S-methyl-5'-thioadenosine phosphorylase (MTAP) in Homo sapiens (entries 1 to 237 of 950)

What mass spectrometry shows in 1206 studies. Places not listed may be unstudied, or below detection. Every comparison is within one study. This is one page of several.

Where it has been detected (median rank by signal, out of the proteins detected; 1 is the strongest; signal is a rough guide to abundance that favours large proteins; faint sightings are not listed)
  PEO1 cells — no. 25 of 6300 (1 study)
  OV81.2 cells — no. 110 of 7200 (1 study)
  OE33 cells — no. 110 of 5500 (1 study)
  colon cancer cells — no. 210 of 6100 (1 study)
  HPAF-II cells — no. 160 of 2700 (3 studies, 69 to 200)
  articular chondrocytes — no. 300 of 7200 (1 study)
  A431/CCKBR cells — no. 220 of 3500 (1 study)
  A375 cells — no. 310 of 5600 (16 studies, middle half 230 to 570)
  RKO cells — no. 300 of 5200 (9 studies, middle half 240 to 470)
  A375R cells — no. 320 of 5600 (1 study)
  MelJuso cells — no. 270 of 3400 (1 study)
  HCT116 cells — no. 330 of 5100 (34 studies, middle half 230 to 470)
  Panc 10.05 cells — no. 370 of 5500 (1 study)
  SUIT-2 cells — no. 260 of 2300 (2 studies, 190 to 330)
  N/TERT keratinocytes — no. 380 of 4700 (1 study)
  KM12SM cells — no. 470 of 6700 (1 study)
  skin organoid epidermis — no. 500 of 7100 (1 study)
  MD55A3 cells — no. 540 of 7700 (1 study)
  endometrium — no. 410 of 4000 (1 study)
  leukemic stem/progenitor cells — no. 570 of 7800 (1 study)
  HMy2.C1R cells — no. 570 of 7700 (1 study)
  GAMG cells — no. 540 of 7000 (2 studies, 230 to 850)
  NLF cells — no. 390 of 3600 (1 study)
  SK-MEL-2 cells — no. 540 of 6600 (1 study)
  Calu-3 cells (Homo sapiens with Severe acute respiratory syndrome coronavirus 2) — no. 570 of 7400 (4 studies, 89 to 880)
  intervertebral disc — no. 250 of 1400 (1 study)
  seminal vesicle — no. 300 of 1800 (1 study)
  HPNE cells — no. 510 of 4900 (1 study)
  QH cells — no. 440 of 3500 (1 study)
  HPAC cells — no. 360 of 2400 (3 studies, 310 to 550)
  HBEC3-KT cells — no. 500 of 4600 (1 study)
  osteosarcoma cells — no. 630 of 7100 (1 study)
  HEK293T cells (Homo sapiens with Severe acute respiratory syndrome coronavirus 2) — no. 550 of 5200 (1 study)
  giant cell tumor of bone cells — no. 640 of 7000 (1 study)
  HCA2 fibroblasts — no. 340 of 2000 (1 study)
  ChiPS4 cells — no. 480 of 3900 (1 study)
  red blood cells — no. 220 of 800 (4 studies, 200 to 280)
  HT-29 cells — no. 670 of 7100 (6 studies, 240 to 1600)
  OPM-2 cells — no. 730 of 8100 (1 study)
  olfactory neuroepithelial cells — no. 440 of 2900 (1 study)
  mobilized peripheral blood CD34+ cells — no. 750 of 8300 (1 study)
  SUIT-2.028 cells — no. 350 of 1700 (1 study)
  bronchial epithelial cells (Homo sapiens with Severe acute respiratory syndrome coronavirus 2) — no. 610 of 5400 (1 study)
  lentoid bodies — no. 790 of 8700 (1 study)
  cartilage chondrocytes — no. 470 of 3100 (1 study)
  NCI-H1568 cells — no. 740 of 7200 (1 study)
  PL45 cells — no. 440 of 2500 (1 study)
  mesenchymal stem cells — no. 700 of 6300 (3 studies, 700 to 1600)
  H4 neuroglioma cells — no. 530 of 3500 (1 study)
  medulla oblongata — no. 480 of 2900 (1 study)
  bronchial epithelial cells (Homo sapiens with Severe acute respiratory syndrome-related coronavirus) — no. 660 of 5400 (1 study)
  OVCAR-8 cells — no. 700 of 6000 (3 studies, 370 to 1200)
  urothelial cells — no. 780 of 7500 (1 study)
  urothelial cells (Homo sapiens with BK polyomavirus) — no. 790 of 7500 (1 study)
  LS1034 cells — no. 810 of 7900 (1 study)
  Hs68 cells — no. 310 of 1200 (1 study)
  SW48 cells — no. 530 of 3400 (1 study)
  SK-MEL-239 cells — no. 630 of 4700 (1 study)
  OECM-1 cells — no. 750 of 6700 (1 study)
  HCC827 cells — no. 620 of 4500 (2 studies, 310 to 920)
  HCC1937 cells — no. 590 of 4100 (1 study)
  H9 embryonic stem cells — no. 630 of 4600 (1 study)
  SaOS-2 cells — no. 690 of 5400 (2 studies, 690 to 700)
  organotypic epidermis — no. 770 of 6700 (1 study)
  LP-1 cells — no. 850 of 8100 (1 study)
  SK-MEL-28 cells — no. 990 of 11000 (1 study)
  HMEC-1 cells — no. 550 of 3300 (1 study)
  vagina (microbial community with Homo sapiens) — no. 220 of 520 (1 study)
  NCI-H1650 cells — no. 560 of 3300 (1 study)
  anus — no. 490 of 2600 (1 study)
  A431 cells — no. 770 of 6200 (4 studies, 420 to 1600)
  ME-1 cells — no. 750 of 5800 (1 study)
  medulloblastoma — no. 870 of 7700 (2 studies, 550 to 1200)
  choroid plexus organoids — no. 800 of 6300 (1 study)
  low-grade serous ovarian cancer cells — no. 590 of 3400 (1 study)
  microglia — no. 860 of 7200 (1 study)
  limbal epithelial stem cells — no. 650 of 4100 (1 study)
  uterine fluid — no. 500 of 2400 (1 study)
  LS180 cells — no. 1100 of 11000 (1 study)
  bronchial epithelial cells — no. 620 of 3700 (3 studies, 540 to 1100)
  BJ-5ta cells — no. 820 of 6400 (1 study)
  ovarian tumor — no. 880 of 7300 (3 studies, 830 to 1400)
  WPMY-1 cells — no. 580 of 3100 (1 study)
  mature monocyte-derived dendritic cells (Homo sapiens with human herpesvirus 1) — no. 640 of 3800 (1 study)
  SW620 cells — no. 740 of 5000 (6 studies, 490 to 1200)
  SW1463 cells — no. 980 of 8600 (1 study)
  OVCAR-3 cells — no. 910 of 7300 (3 studies, 660 to 1400)
  MOLT-4 cells — no. 800 of 5600 (2 studies, 570 to 1000)
  monocyte-derived mature dendritic cells (Homo sapiens with Human alphaherpesvirus 1) — no. 670 of 3900 (1 study)
  ES-2 cells — no. 740 of 4800 (1 study)
  synovial fibroblasts — no. 680 of 4100 (2 studies, 390 to 980)
  2102Ep cells — no. 610 of 3200 (1 study)
  luminal progenitor cells — no. 820 of 5800 (1 study)
  SKM-1 cells — no. 840 of 6000 (1 study)
  A-498 cells — no. 790 of 5300 (2 studies, 650 to 930)
  mature monocyte-derived dendritic cells (Homo sapiens with human herpesvirus 2) — no. 670 of 3800 (1 study)
  RPE1 cells — no. 600 of 3000 (5 studies, 340 to 870)
  appendix — no. 490 of 2000 (1 study)
  tear fluid — no. 570 of 2700 (6 studies, 190 to 800)
  glioblastoma stem cells — no. 640 of 3400 (1 study)
  Huh-7 Lunet cells — no. 570 of 2700 (1 study)
  NBL-S cells — no. 690 of 3900 (1 study)
  BeWo b30 cells — no. 710 of 4000 (1 study)
  Merkel cell carcinoma xenograft tumor (Homo sapiens with Mus musculus) — no. 1200 of 11000 (1 study)
  intervertebral disc (Homo sapiens with Mycobacterium tuberculosis) — no. 420 of 1400 (1 study)
  CFPAC-1 cells — no. 510 of 2100 (1 study)
  OCI-Ly1 cells — no. 1000 of 7900 (1 study)
  Caki-1 cells — no. 540 of 2200 (3 studies, 530 to 1100)
  KM12L4a cells — no. 870 of 5600 (1 study)
  urinary bladder — no. 780 of 4600 (1 study)
  neuroblastoma cells — no. 560 of 2300 (2 studies)
  AC16 cells (Homo sapiens with Severe acute respiratory syndrome coronavirus 2) — no. 770 of 4400 (1 study)
  Hs 766T cells — no. 580 of 2400 (2 studies, 460 to 690)
  NUGC cells — no. 560 of 2200 (1 study)
  U1 cells (Homo sapiens with Human immunodeficiency virus 1) — no. 950 of 6400 (1 study)
  B-ALL cells — no. 510 of 1800 (1 study)
  keratinocytes — no. 760 of 4100 (6 studies, 320 to 1800)
  thoracic aorta — no. 980 of 6800 (1 study)
  BT-549 cells — no. 910 of 5900 (4 studies, 410 to 1000)
  pancreatic duct-like organoids — no. 860 of 5200 (2 studies, 700 to 1000)
  CD3+ T cells — no. 670 of 3100 (1 study)
  right atrium — no. 870 of 5200 (2 studies, 820 to 930)
  PC-3 and PC-3M cells — no. 620 of 2600 (1 study)
  cultured cancer cells — no. 1100 of 8300 (1 study)
  sweat — no. 370 of 920 (2 studies, 340 to 390)
  skin mast cells — no. 660 of 2900 (1 study)
  tonsil — no. 730 of 3600 (2 studies, 590 to 870)
  right ventricle myocardium — no. 630 of 2600 (1 study)
  intestinal epithelial cell monolayers — no. 910 of 5500 (1 study)
  naive T cells — no. 900 of 5400 (1 study)
  colorectal cancer organoids — no. 970 of 6200 (3 studies, 740 to 1700)
  ECRF24 cells — no. 710 of 3300 (1 study)
  DLD-1 cells — no. 800 of 4200 (8 studies, middle half 580 to 1000)
  MAST109 cells — no. 1200 of 8700 (1 study)
  MM6 cells — no. 960 of 5900 (1 study)
  colon submucosa/wall — no. 680 of 3000 (1 study)
  Ishikawa cells — no. 920 of 5400 (2 studies, 690 to 1100)
  teratoma — no. 730 of 3400 (1 study)
  chronic lymphocytic leukemia cells — no. 770 of 3800 (3 studies, 610 to 990)
  CD4+CCR6+ T cells — no. 880 of 5000 (1 study)
  MV4-11 cells — no. 1000 of 6700 (5 studies, 780 to 1400)
  IMR-90 cells — no. 1100 of 7500 (1 study)
  KM12C cells — no. 1000 of 6800 (1 study)
  SEM cells — no. 1200 of 8100 (1 study)
  SCaBER cells — no. 940 of 5400 (1 study)
  A1847 cells — no. 850 of 4400 (1 study)
  tear fluid and conjunctival cells — no. 420 of 1100 (1 study)
  imBMEP-A cells — no. 760 of 3500 (1 study)
  SK-N-BE(2)-C cells — no. 890 of 4700 (1 study)
  vertebral bone marrow — no. 360 of 760 (1 study)
  HPDE cells — no. 660 of 2500 (1 study)
  HUVEC-CS cells — no. 1000 of 5900 (1 study)
  pancreatic stroma — no. 590 of 2000 (1 study)
  Ramos cells — no. 880 of 4500 (5 studies, 680 to 2200)
  intestinal organoid monolayers (Homo sapiens with microbial community) — no. 1000 of 6300 (1 study)
  neural progenitor cells — no. 1000 of 5700 (5 studies, 540 to 1800)
  U251 cells — no. 970 of 5400 (3 studies, 620 to 1100)
  HPB-ALL cells — no. 760 of 3200 (1 study)
  NT2-D1 cells — no. 930 of 4800 (1 study)
  peripheral blood leukocytes — no. 850 of 4100 (1 study)
  monocyte-derived mature dendritic cells — no. 840 of 3900 (1 study)
  HEK293T cells — no. 980 of 5300 (45 studies, middle half 790 to 1300)
  induced pluripotent stem cells — no. 1100 of 7000 (20 studies, middle half 910 to 1500)
  HFFF2 cells — no. 1100 of 6700 (1 study)
  adipose tissue mast cells — no. 740 of 3000 (1 study)
  HCCLM3 cells — no. 1000 of 5800 (1 study)
  MM.1S cells — no. 1000 of 5600 (8 studies, middle half 870 to 1200)
  femoral artery — no. 820 of 3600 (1 study)
  SK-N-BE(2) cells (Homo sapiens with Human alphaherpesvirus 3) — no. 1000 of 5600 (1 study)
  medulloblastoma tumor — no. 1200 of 8300 (1 study)
  hTERT RPE-1 cells — no. 1200 of 7100 (3 studies, 710 to 1600)
  MOLT-16 cells — no. 790 of 3400 (1 study)
  AGS cells — no. 990 of 5300 (3 studies, 890 to 1100)
  placenta — no. 620 of 2100 (2 studies, 450 to 790)
  dental pulp stem cells — no. 900 of 4400 (1 study)
  bone marrow mesenchymal stem cells — no. 870 of 4000 (3 studies, 300 to 900)
  HK-2 cells (Homo sapiens with Severe acute respiratory syndrome coronavirus 2) — no. 910 of 4300 (1 study)
  SW480 cells — no. 1100 of 6500 (9 studies, middle half 990 to 2100)
  NT2 cells — no. 1100 of 6100 (2 studies, 990 to 1200)
  Calu-3 cells — no. 1200 of 7400 (2 studies, 690 to 1700)
  left atrium — no. 1000 of 5300 (1 study)
  OE19 cells — no. 790 of 3200 (1 study)
  RERF-LC-KJ cells — no. 790 of 3300 (1 study)
  mesangial cells — no. 1100 of 6800 (1 study)
  placenta barrier model — no. 1200 of 7000 (1 study)
  tumor interstitial fluid — no. 660 of 2200 (1 study)
  myotubes — no. 820 of 3500 (2 studies, 760 to 880)
  memory T cells — no. 1000 of 5500 (1 study)
  SU-DIPGXIII cells — no. 710 of 2600 (1 study)
  reticulocytes — no. 480 of 1200 (1 study)
  stratum corneum — no. 830 of 3500 (1 study)
  Mono-Mac-6 cells — no. 1100 of 6000 (1 study)
  LS174T cells — no. 970 of 4700 (2 studies, 900 to 1000)
  Mast97 cells — no. 1300 of 8700 (1 study)
  iPSC-derived endothelial cells — no. 1200 of 6700 (1 study)
  U2OS cells — no. 990 of 4800 (18 studies, middle half 770 to 1600)
  jejunal enteroids — no. 1200 of 6700 (1 study)
  VCaP cells — no. 1100 of 6300 (2 studies, 1000 to 1300)
  gingival crevicular fluid — no. 420 of 880 (1 study)
  TEX cells — no. 1200 of 6800 (1 study)
  SW480 and SW620 cells — no. 870 of 3700 (1 study)
  epidermis of skin equivalent — no. 880 of 3700 (1 study)
  HFFF2 cells (Homo sapiens with Human betaherpesvirus 5) — no. 1200 of 6800 (1 study)
  enteroids — no. 1200 of 6300 (1 study)
  LNCaP AI cells — no. 1200 of 6700 (1 study)
  MDA-MB-436 cells — no. 590 of 1600 (1 study)
  SK-N-BE(2) cells — no. 1200 of 6600 (2 studies, 1000 to 1400)
  H1688 cells — no. 680 of 2200 (1 study)
  pancreatic stellate cells — no. 770 of 2800 (2 studies, 730 to 800)
  HEK293 Flp-In cells — no. 1300 of 8400 (1 study)
  SK-MEL-147 cells — no. 1300 of 8000 (1 study)
  cardiac endothelial cells — no. 1400 of 8400 (1 study)
  metastatic pancreatic ductal adenocarcinoma tumor — no. 1200 of 7000 (1 study)
  SCC61 cells — no. 850 of 3300 (1 study)
  NB1 cells — no. 1400 of 8300 (2 studies, 1300 to 1400)
  monocyte-derived mature dendritic cells (Homo sapiens with Human alphaherpesvirus 2) — no. 920 of 3900 (1 study)
  KG-1 cells — no. 1200 of 6000 (1 study)
  carotid artery — no. 700 of 2200 (1 study)
  lung endothelial cells — no. 1400 of 8500 (1 study)
  colorectal tumor — no. 950 of 4000 (5 studies, 830 to 1200)
  pancreatic cancer cell lines — no. 890 of 3500 (1 study)
  infrarenal aorta — no. 730 of 2300 (1 study)
  hESC-derived organoids — no. 1300 of 7200 (1 study)
  AsPC-1 cells — no. 950 of 4000 (3 studies, 530 to 1200)
  A549-ACE2 cells — no. 1100 of 5100 (1 study)
  451Lu cells — no. 950 of 4000 (1 study)
  DU145 cells — no. 1200 of 6200 (2 studies, 1100 to 1300)
  OV231 cells — no. 1300 of 7200 (1 study)
  iPSC-derived dopaminergic neurons — no. 1400 of 8800 (1 study)
  hepatic progenitor cells — no. 880 of 3400 (1 study)
  brain organoids (Homo sapiens with Oropouche virus) — no. 1100 of 5200 (1 study)
  exocrine pancreas — no. 1200 of 5800 (2 studies, 970 to 1400)
  HGEK-16 gingival keratinocytes (Homo sapiens with Aggregatibacter actinomycetemcomitans) — no. 880 of 3300 (1 study)
  dermal lymphatic endothelial cells — no. 1000 of 4600 (1 study)
  brain endothelial cells — no. 1400 of 8500 (1 study)
  QBI-293 cells — no. 1300 of 7000 (1 study)
  melanoma — no. 1300 of 7300 (3 studies, 940 to 1800)